# PI 18:1_22:4

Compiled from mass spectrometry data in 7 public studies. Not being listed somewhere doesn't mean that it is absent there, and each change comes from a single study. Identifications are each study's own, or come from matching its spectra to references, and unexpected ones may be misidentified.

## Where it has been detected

- tongue (Homo sapiens)	1 study
- MDA-MB-231 cells (Homo sapiens)	1 study
- Hep3B cells (Homo sapiens)	1 study
- white adipose tissue (Mus musculus)	1 study
- liver (Mus musculus)	1 study
- skeletal muscle (Mus musculus)	1 study
- skin (Mus musculus)	1 study
- KPC cells (Mus musculus)	1 study
- bone marrow-derived macrophages (Mus musculus)	1 study
- blood plasma (Rattus norvegicus)	1 study

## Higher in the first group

- LPS plus IFNγ vs untreated [bone marrow-derived macrophages from mice]: 1.9x (n=4)
- oral squamous cell carcinoma vs healthy contralateral tongue tissue [tongue epithelial tissue of oral cancer patients]: 2.1x (n=10)

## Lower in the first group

- high-fat diet vs low-fat control diet, before meal [blood plasma of rats fed a high-fat diet vs blood plasma of rats fed a low-fat control diet]: 2.2x (n=10)
- high-fat diet vs low-fat control diet, after meal [blood plasma of rats fed a high-fat diet vs blood plasma of rats fed a low-fat control diet]: 2.3x (n=10)
- Scd1-defective (Scd1 ab-2J) vs wild type [liver of 6-week-old male C57BL/6J mice]: 4.8x (n=5)
- Scd1-defective (Scd1 ab-2J) vs wild type [hind leg skeletal muscle of 6-week-old male C57BL/6J mice]: 7.3x (n=5)
- Scd1-defective (Scd1 ab-2J) vs wild type [skin of 6-week-old male C57BL/6J mice]: 5.1x (n=5)
- FTD with GRN mutation vs controls [postmortem superior parietal white matter of human brain]: 1.6x (n=6)
- Scd1-defective (Scd1 ab-2J) vs wild type [white abdominal fat of 6-week-old male C57BL/6J mice]: 4.1x (n=5)